## EEF1A2, Elongation factor 1-alpha, Felis catus [A0A5F5XLM1]

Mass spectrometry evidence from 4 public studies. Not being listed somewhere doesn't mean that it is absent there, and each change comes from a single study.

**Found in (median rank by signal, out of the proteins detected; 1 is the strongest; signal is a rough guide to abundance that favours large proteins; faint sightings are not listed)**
skeletal muscle: rank 28 of 2100 (1 study)
brain: rank 60 of 1300 (1 study)
heart: rank 85 of 530 (1 study)
connective tissue: rank 180 of 1800 (1 study)
blood serum: rank 220 of 1600 (1 study)